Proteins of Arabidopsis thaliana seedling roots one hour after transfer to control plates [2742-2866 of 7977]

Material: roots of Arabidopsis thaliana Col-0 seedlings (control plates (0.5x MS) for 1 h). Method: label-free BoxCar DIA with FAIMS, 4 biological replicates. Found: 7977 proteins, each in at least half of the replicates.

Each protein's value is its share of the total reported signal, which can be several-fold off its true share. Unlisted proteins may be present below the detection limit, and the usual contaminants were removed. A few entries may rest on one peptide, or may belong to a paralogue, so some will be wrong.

{"Rank": 2742, "Gene or accession": "THA2", "Protein": "Probable low-specificity L-threonine aldolase 2", "Amount (ppm)": 54, "Seen in": "4/4"}
{"Rank": 2743, "Gene or accession": "SDH2-1", "Protein": "Succinate dehydrogenase [ubiquinone] iron-sulfur subunit 1, mitochondrial", "Amount (ppm)": 54, "Seen in": "4/4"}
{"Rank": 2744, "Gene or accession": "AT1G30130", "Protein": "DUF1365 family protein", "Amount (ppm)": 54, "Seen in": "4/4"}
{"Rank": 2745, "Gene or accession": "PAP6", "Protein": "Plastid-lipid-associated protein 6, chloroplastic", "Amount (ppm)": 54, "Seen in": "4/4"}
{"Rank": 2746, "Gene or accession": "AT4G36960", "Protein": "RNA-binding (RRM/RBD/RNP motifs) family protein", "Amount (ppm)": 54, "Seen in": "4/4"}
{"Rank": 2747, "Gene or accession": "AT4G30600", "Protein": "signal recognition particle receptor alpha subunit family protein", "Amount (ppm)": 54, "Seen in": "4/4"}
{"Rank": 2748, "Gene or accession": "GGT3", "Protein": "Glutathione hydrolase 3", "Amount (ppm)": 54, "Seen in": "4/4"}
{"Rank": 2749, "Gene or accession": "UXS1", "Protein": "UDP-glucuronic acid decarboxylase 1", "Amount (ppm)": 54, "Seen in": "4/4"}
{"Rank": 2750, "Gene or accession": "RPS17C", "Protein": "Small ribosomal subunit protein eS17x", "Amount (ppm)": 54, "Seen in": "4/4"}
{"Rank": 2751, "Gene or accession": "At4g27720.1", "Protein": "Major facilitator superfamily protein", "Amount (ppm)": 54, "Seen in": "4/4"}
{"Rank": 2752, "Gene or accession": "PEX11A", "Protein": "Peroxisomal membrane protein 11A", "Amount (ppm)": 54, "Seen in": "4/4"}
{"Rank": 2753, "Gene or accession": "FTIP4", "Protein": "FT-interacting protein 4", "Amount (ppm)": 54, "Seen in": "4/4"}
{"Rank": 2754, "Gene or accession": "REP", "Protein": "Rab escort protein 1", "Amount (ppm)": 54, "Seen in": "4/4"}
{"Rank": 2755, "Gene or accession": "PCMP-E4", "Protein": "Pentatricopeptide repeat-containing protein At1g03540", "Amount (ppm)": 54, "Seen in": "4/4"}
{"Rank": 2756, "Gene or accession": "At2g12400", "Protein": "plasma membrane fusion protein", "Amount (ppm)": 54, "Seen in": "4/4"}
{"Rank": 2757, "Gene or accession": "PMEI4", "Protein": "Pectinesterase inhibitor 4", "Amount (ppm)": 54, "Seen in": "4/4"}
{"Rank": 2758, "Gene or accession": "At3g20170", "Protein": "ARM repeat superfamily protein", "Amount (ppm)": 54, "Seen in": "4/4"}
{"Rank": 2759, "Gene or accession": "B''EPSILON", "Protein": "Probable serine/threonine protein phosphatase 2A regulatory subunit B''epsilon", "Amount (ppm)": 54, "Seen in": "4/4"}
{"Rank": 2760, "Gene or accession": "ACLA-2", "Protein": "ATP-citrate synthase alpha chain protein 2", "Amount (ppm)": 54, "Seen in": "4/4"}
{"Rank": 2761, "Gene or accession": "MAP1A", "Protein": "Methionine aminopeptidase 1A", "Amount (ppm)": 54, "Seen in": "4/4"}
{"Rank": 2762, "Gene or accession": "CPK9", "Protein": "Calcium-dependent protein kinase 9", "Amount (ppm)": 54, "Seen in": "4/4"}
{"Rank": 2763, "Gene or accession": "CYP71B2", "Protein": "Cytochrome P450 71B2", "Amount (ppm)": 54, "Seen in": "4/4"}
{"Rank": 2764, "Gene or accession": "At2g25280", "Protein": "AmmeMemoRadiSam system protein B", "Amount (ppm)": 54, "Seen in": "4/4"}
{"Rank": 2765, "Gene or accession": "At2g01630", "Protein": "Glucan endo-1,3-beta-glucosidase 3", "Amount (ppm)": 54, "Seen in": "4/4"}
{"Rank": 2766, "Gene or accession": "SYP52", "Protein": "Syntaxin-52", "Amount (ppm)": 54, "Seen in": "4/4"}
{"Rank": 2767, "Gene or accession": "RAD23C", "Protein": "Ubiquitin receptor RAD23c", "Amount (ppm)": 54, "Seen in": "4/4"}
{"Rank": 2768, "Gene or accession": "MSD2", "Protein": "Superoxide dismutase [Mn] 2, mitochondrial", "Amount (ppm)": 54, "Seen in": "4/4"}
{"Rank": 2769, "Gene or accession": "ECHIA", "Protein": "Probable enoyl-CoA hydratase 1, peroxisomal", "Amount (ppm)": 54, "Seen in": "4/4"}
{"Rank": 2770, "Gene or accession": "At4g38260", "Protein": "transport/golgi organization-like protein (DUF833)", "Amount (ppm)": 54, "Seen in": "4/4"}
{"Rank": 2771, "Gene or accession": "EMB3004", "Protein": "Bifunctional 3-dehydroquinate dehydratase/shikimate dehydrogenase, chloroplastic", "Amount (ppm)": 53, "Seen in": "4/4"}
{"Rank": 2772, "Gene or accession": "At4g27740", "Protein": "Protein yippee-like At4g27740", "Amount (ppm)": 53, "Seen in": "4/4"}
{"Rank": 2773, "Gene or accession": "RBOHD", "Protein": "Respiratory burst oxidase homolog protein D", "Amount (ppm)": 53, "Seen in": "4/4"}
{"Rank": 2774, "Gene or accession": "COQ5", "Protein": "2-methoxy-6-polyprenyl-1,4-benzoquinol methylase, mitochondrial", "Amount (ppm)": 53, "Seen in": "3/4"}
{"Rank": 2775, "Gene or accession": "AT1G75640.1", "Protein": "Leucine-rich receptor-like protein kinase family protein", "Amount (ppm)": 53, "Seen in": "4/4"}
{"Rank": 2776, "Gene or accession": "AIG2B", "Protein": "Protein AIG2 B", "Amount (ppm)": 53, "Seen in": "4/4"}
{"Rank": 2777, "Gene or accession": "UGT76C5", "Protein": "UDP-glycosyltransferase 76C5", "Amount (ppm)": 53, "Seen in": "4/4"}
{"Rank": 2778, "Gene or accession": "At1g80270", "Protein": "Pentatricopeptide repeat-containing protein At1g80270, mitochondrial", "Amount (ppm)": 53, "Seen in": "4/4"}
{"Rank": 2779, "Gene or accession": "NAA20", "Protein": "N-terminal acetyltransferase B complex catalytic subunit NAA20", "Amount (ppm)": 53, "Seen in": "4/4"}
{"Rank": 2780, "Gene or accession": "RH25", "Protein": "DEAD-box ATP-dependent RNA helicase 25", "Amount (ppm)": 53, "Seen in": "4/4"}
{"Rank": 2781, "Gene or accession": "RPN5B", "Protein": "26S proteasome non-ATPase regulatory subunit 12 homolog B", "Amount (ppm)": 53, "Seen in": "4/4"}
{"Rank": 2782, "Gene or accession": "AT3G49990.1", "Protein": "Low temperature viability protein", "Amount (ppm)": 53, "Seen in": "4/4"}
{"Rank": 2783, "Gene or accession": "XYN3", "Protein": "Endo-1,4-beta-xylanase 3", "Amount (ppm)": 53, "Seen in": "4/4"}
{"Rank": 2784, "Gene or accession": "At3g12650", "Protein": "transmembrane protein", "Amount (ppm)": 53, "Seen in": "4/4"}
{"Rank": 2785, "Gene or accession": "FLA2", "Protein": "Fasciclin-like arabinogalactan protein 2", "Amount (ppm)": 53, "Seen in": "4/4"}
{"Rank": 2786, "Gene or accession": "ABCB11", "Protein": "ABC transporter B family member 11", "Amount (ppm)": 53, "Seen in": "4/4"}
{"Rank": 2787, "Gene or accession": "RABA1D", "Protein": "Ras-related protein RABA1d", "Amount (ppm)": 53, "Seen in": "4/4"}
{"Rank": 2788, "Gene or accession": "LYK4", "Protein": "LysM domain receptor-like kinase 4", "Amount (ppm)": 53, "Seen in": "4/4"}
{"Rank": 2789, "Gene or accession": "TIC32", "Protein": "Short-chain dehydrogenase TIC 32, chloroplastic", "Amount (ppm)": 53, "Seen in": "4/4"}
{"Rank": 2790, "Gene or accession": "AT1G53165.1", "Protein": "Protein kinase superfamily protein", "Amount (ppm)": 53, "Seen in": "4/4"}
{"Rank": 2791, "Gene or accession": "HISN8", "Protein": "Histidinol dehydrogenase, chloroplastic", "Amount (ppm)": 53, "Seen in": "4/4"}
{"Rank": 2792, "Gene or accession": "TRX1", "Protein": "Thioredoxin H1", "Amount (ppm)": 53, "Seen in": "3/4"}
{"Rank": 2793, "Gene or accession": "ACR11", "Protein": "ACT domain-containing protein ACR11", "Amount (ppm)": 53, "Seen in": "4/4"}
{"Rank": 2794, "Gene or accession": "AT3G55140", "Protein": "Pectin lyase-like superfamily protein", "Amount (ppm)": 53, "Seen in": "4/4"}
{"Rank": 2795, "Gene or accession": "VHA-a1", "Protein": "V-type proton ATPase subunit a1", "Amount (ppm)": 53, "Seen in": "4/4"}
{"Rank": 2796, "Gene or accession": "AT1G70570", "Protein": "anthranilate phosphoribosyltransferase", "Amount (ppm)": 52, "Seen in": "4/4"}
{"Rank": 2797, "Gene or accession": "HOP3", "Protein": "Hsp70-Hsp90 organizing protein 3", "Amount (ppm)": 52, "Seen in": "4/4"}
{"Rank": 2798, "Gene or accession": "BDX", "Protein": "Protein BIIDXI", "Amount (ppm)": 52, "Seen in": "4/4"}
{"Rank": 2799, "Gene or accession": "MAEA", "Protein": "Protein MAEA homolog", "Amount (ppm)": 52, "Seen in": "4/4"}
{"Rank": 2800, "Gene or accession": "At5g58410", "Protein": "E3 ubiquitin-protein ligase listerin", "Amount (ppm)": 52, "Seen in": "4/4"}
{"Rank": 2801, "Gene or accession": "OTU11", "Protein": "OVARIAN TUMOR DOMAIN-containing deubiquitinating enzyme 11", "Amount (ppm)": 52, "Seen in": "2/4"}
{"Rank": 2802, "Gene or accession": "AT3G16230", "Protein": "Putative eukaryotic LigT", "Amount (ppm)": 52, "Seen in": "4/4"}
{"Rank": 2803, "Gene or accession": "At1g06690", "Protein": "Uncharacterized oxidoreductase At1g06690, chloroplastic", "Amount (ppm)": 52, "Seen in": "4/4"}
{"Rank": 2804, "Gene or accession": "AT1G73650", "Protein": "3-oxo-5-alpha-steroid 4-dehydrogenase (DUF1295)", "Amount (ppm)": 52, "Seen in": "4/4"}
{"Rank": 2805, "Gene or accession": "UPL6", "Protein": "E3 ubiquitin-protein ligase UPL6", "Amount (ppm)": 52, "Seen in": "4/4"}
{"Rank": 2806, "Gene or accession": "RPL16", "Protein": "Large ribosomal subunit protein uL16m", "Amount (ppm)": 52, "Seen in": "4/4"}
{"Rank": 2807, "Gene or accession": "ARGAH2", "Protein": "Arginase 2, chloroplastic/mitochondrial", "Amount (ppm)": 52, "Seen in": "4/4"}
{"Rank": 2808, "Gene or accession": "AT5G63620.1", "Protein": "GroES-like zinc-binding alcohol dehydrogenase family protein", "Amount (ppm)": 52, "Seen in": "4/4"}
{"Rank": 2809, "Gene or accession": "AT1G25260.1", "Protein": "Ribosomal protein L10 family protein", "Amount (ppm)": 52, "Seen in": "4/4"}
{"Rank": 2810, "Gene or accession": "AT1G11905", "Protein": "B-cell receptor-associated protein 31-like protein", "Amount (ppm)": 52, "Seen in": "4/4"}
{"Rank": 2811, "Gene or accession": "At1g09870", "Protein": "histidine acid phosphatase family protein", "Amount (ppm)": 52, "Seen in": "4/4"}
{"Rank": 2812, "Gene or accession": "AT4G26650", "Protein": "RNA-binding (RRM/RBD/RNP motifs) family protein", "Amount (ppm)": 52, "Seen in": "4/4"}
{"Rank": 2813, "Gene or accession": "At4g05150", "Protein": "Octicosapeptide/Phox/Bem1p family protein", "Amount (ppm)": 52, "Seen in": "4/4"}
{"Rank": 2814, "Gene or accession": "At2g42710", "Protein": "Ribosomal protein L1p/L10e family", "Amount (ppm)": 52, "Seen in": "4/4"}
{"Rank": 2815, "Gene or accession": "PRR2", "Protein": "Pinoresinol reductase 2", "Amount (ppm)": 52, "Seen in": "4/4"}
{"Rank": 2816, "Gene or accession": "HPAT2", "Protein": "Hydroxyproline O-arabinosyltransferase 2", "Amount (ppm)": 52, "Seen in": "4/4"}
{"Rank": 2817, "Gene or accession": "BHLH49/BHLH77", "Protein": "Transcription factor bHLH49", "Amount (ppm)": 52, "Seen in": "4/4"}
{"Rank": 2818, "Gene or accession": "At1g54290/At4g27130", "Protein": "Protein translation factor SUI1 homolog 2", "Amount (ppm)": 52, "Seen in": "4/4"}
{"Rank": 2819, "Gene or accession": "AAE5", "Protein": "Probable acyl-activating enzyme 5, peroxisomal", "Amount (ppm)": 52, "Seen in": "4/4"}
{"Rank": 2820, "Gene or accession": "At2g34585", "Protein": "transmembrane protein", "Amount (ppm)": 52, "Seen in": "4/4"}
{"Rank": 2821, "Gene or accession": "DELTA-OAT", "Protein": "Ornithine aminotransferase, mitochondrial", "Amount (ppm)": 52, "Seen in": "4/4"}
{"Rank": 2822, "Gene or accession": "At1g75140", "Protein": "Uncharacterized membrane protein At1g75140", "Amount (ppm)": 52, "Seen in": "4/4"}
{"Rank": 2823, "Gene or accession": "CBR2", "Protein": "NADH-cytochrome b5 reductase-like protein", "Amount (ppm)": 52, "Seen in": "4/4"}
{"Rank": 2824, "Gene or accession": "APA3", "Protein": "Aspartic proteinase A3", "Amount (ppm)": 52, "Seen in": "4/4"}
{"Rank": 2825, "Gene or accession": "AT5G35430.1", "Protein": "Tetratricopeptide repeat (TPR)-like superfamily protein", "Amount (ppm)": 52, "Seen in": "4/4"}
{"Rank": 2826, "Gene or accession": "AT5G14720", "Protein": "Protein kinase superfamily protein", "Amount (ppm)": 52, "Seen in": "4/4"}
{"Rank": 2827, "Gene or accession": "At1g52420", "Protein": "UDP-Glycosyltransferase superfamily protein", "Amount (ppm)": 52, "Seen in": "4/4"}
{"Rank": 2828, "Gene or accession": "RH9", "Protein": "DEAD-box ATP-dependent RNA helicase 9, mitochondrial", "Amount (ppm)": 52, "Seen in": "4/4"}
{"Rank": 2829, "Gene or accession": "AT2G14835", "Protein": "RING/U-box superfamily protein", "Amount (ppm)": 52, "Seen in": "4/4"}
{"Rank": 2830, "Gene or accession": "RGXT3", "Protein": "UDP-D-xylose:L-fucose alpha-1,3-D-xylosyltransferase 3", "Amount (ppm)": 52, "Seen in": "4/4"}
{"Rank": 2831, "Gene or accession": "PRMT14", "Protein": "Probable histone-arginine methyltransferase 1.4", "Amount (ppm)": 51, "Seen in": "4/4"}
{"Rank": 2832, "Gene or accession": "VSR1", "Protein": "Vacuolar-sorting receptor 1", "Amount (ppm)": 51, "Seen in": "4/4"}
{"Rank": 2833, "Gene or accession": "ABCB21", "Protein": "ABC transporter B family member 21", "Amount (ppm)": 51, "Seen in": "4/4"}
{"Rank": 2834, "Gene or accession": "LRX4", "Protein": "Leucine-rich repeat extensin-like protein 4", "Amount (ppm)": 51, "Seen in": "4/4"}
{"Rank": 2835, "Gene or accession": "GSTF4", "Protein": "Glutathione S-transferase F4", "Amount (ppm)": 51, "Seen in": "4/4"}
{"Rank": 2836, "Gene or accession": "COQ3", "Protein": "Ubiquinone biosynthesis O-methyltransferase, mitochondrial", "Amount (ppm)": 51, "Seen in": "4/4"}
{"Rank": 2837, "Gene or accession": "LAMP1", "Protein": "Probable glutamate carboxypeptidase LAMP1", "Amount (ppm)": 51, "Seen in": "4/4"}
{"Rank": 2838, "Gene or accession": "At3g20800", "Protein": "Cell differentiation%2C Rcd1-like protein", "Amount (ppm)": 51, "Seen in": "4/4"}
{"Rank": 2839, "Gene or accession": "C50", "Protein": "Chaperone protein dnaJ 50", "Amount (ppm)": 51, "Seen in": "4/4"}
{"Rank": 2840, "Gene or accession": "AT2G07360", "Protein": "SH3 domain-containing protein", "Amount (ppm)": 51, "Seen in": "4/4"}
{"Rank": 2841, "Gene or accession": "AT1G24793.1", "Protein": "UDP-3-O-acyl N-acetylglycosamine deacetylase family protein", "Amount (ppm)": 51, "Seen in": "4/4"}
{"Rank": 2842, "Gene or accession": "WDR12", "Protein": "Ribosome biogenesis protein WDR12 homolog", "Amount (ppm)": 51, "Seen in": "4/4"}
{"Rank": 2843, "Gene or accession": "CSN8", "Protein": "COP9 signalosome complex subunit 8", "Amount (ppm)": 51, "Seen in": "4/4"}
{"Rank": 2844, "Gene or accession": "AT1G53880", "Protein": "translation initiation factor eIF-2B subunit alpha", "Amount (ppm)": 51, "Seen in": "4/4"}
{"Rank": 2845, "Gene or accession": "AT2G26340", "Protein": "Expressed protein", "Amount (ppm)": 51, "Seen in": "4/4"}
{"Rank": 2846, "Gene or accession": "AT3G62010", "Protein": "metal ion-binding protein", "Amount (ppm)": 51, "Seen in": "4/4"}
{"Rank": 2847, "Gene or accession": "CHLI1", "Protein": "Magnesium-chelatase subunit ChlI-1, chloroplastic", "Amount (ppm)": 51, "Seen in": "4/4"}
{"Rank": 2848, "Gene or accession": "PMD2", "Protein": "Peroxisomal and mitochondrial division factor 2", "Amount (ppm)": 51, "Seen in": "4/4"}
{"Rank": 2849, "Gene or accession": "PK", "Protein": "Pyridoxal kinase", "Amount (ppm)": 51, "Seen in": "4/4"}
{"Rank": 2850, "Gene or accession": "LGALDH", "Protein": "L-galactose dehydrogenase", "Amount (ppm)": 51, "Seen in": "4/4"}
{"Rank": 2851, "Gene or accession": "AHP3", "Protein": "Histidine-containing phosphotransfer protein 3", "Amount (ppm)": 51, "Seen in": "4/4"}
{"Rank": 2852, "Gene or accession": "UGT79B4", "Protein": "UDP-glycosyltransferase 79B4", "Amount (ppm)": 51, "Seen in": "4/4"}
{"Rank": 2853, "Gene or accession": "AT5G25770", "Protein": "alpha/beta-Hydrolases superfamily protein", "Amount (ppm)": 51, "Seen in": "4/4"}
{"Rank": 2854, "Gene or accession": "At1g04430", "Protein": "Probable methyltransferase PMT8", "Amount (ppm)": 51, "Seen in": "4/4"}
{"Rank": 2855, "Gene or accession": "At2g44230", "Protein": "At2g44230/F4I1.4", "Amount (ppm)": 51, "Seen in": "3/4"}
{"Rank": 2856, "Gene or accession": "CBSX3", "Protein": "CBS domain-containing protein CBSX3, mitochondrial", "Amount (ppm)": 51, "Seen in": "4/4"}
{"Rank": 2857, "Gene or accession": "CM2", "Protein": "Chorismate mutase 2", "Amount (ppm)": 51, "Seen in": "4/4"}
{"Rank": 2858, "Gene or accession": "At5g53140", "Protein": "Probable protein phosphatase 2C 76", "Amount (ppm)": 51, "Seen in": "4/4"}
{"Rank": 2859, "Gene or accession": "AT1G64370.1", "Protein": "filaggrin-like protein", "Amount (ppm)": 51, "Seen in": "4/4"}
{"Rank": 2860, "Gene or accession": "EPSIN1", "Protein": "Clathrin interactor EPSIN 1", "Amount (ppm)": 51, "Seen in": "4/4"}
{"Rank": 2861, "Gene or accession": "PRA1A1", "Protein": "PRA1 family protein A1", "Amount (ppm)": 51, "Seen in": "4/4"}
{"Rank": 2862, "Gene or accession": "At5g38640", "Protein": "NagB/RpiA/CoA transferase-like superfamily protein", "Amount (ppm)": 51, "Seen in": "4/4"}
{"Rank": 2863, "Gene or accession": "At3g09570", "Protein": "Lung seven transmembrane receptor family protein", "Amount (ppm)": 51, "Seen in": "4/4"}
{"Rank": 2864, "Gene or accession": "AT1G14185.1", "Protein": "Glucose-methanol-choline (GMC) oxidoreductase family protein", "Amount (ppm)": 51, "Seen in": "4/4"}
{"Rank": 2865, "Gene or accession": "XPO1B", "Protein": "Protein EXPORTIN 1B", "Amount (ppm)": 51, "Seen in": "4/4"}
{"Rank": 2866, "Gene or accession": "IAR1", "Protein": "IAA-alanine resistance protein 1", "Amount (ppm)": 51, "Seen in": "4/4"}